== Sequestosome 1 (SQSTM1) in Bos taurus ==

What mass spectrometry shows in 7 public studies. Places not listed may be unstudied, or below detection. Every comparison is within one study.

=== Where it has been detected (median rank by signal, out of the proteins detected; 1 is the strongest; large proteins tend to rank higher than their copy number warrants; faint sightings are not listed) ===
myoblasts	rank 1800 of 4800 (1 study)
granulosa cells	rank 1700 of 4100 (1 study)
blastocyst	rank 1600 of 2300 (1 study)
anterior pituitary	rank 2200 of 3800 (1 study)
rumen epithelium	rank 2000 of 3000 (1 study)
testis	rank 2800 of 4400 (1 study)
kidney	rank 3700 of 5200 (1 study)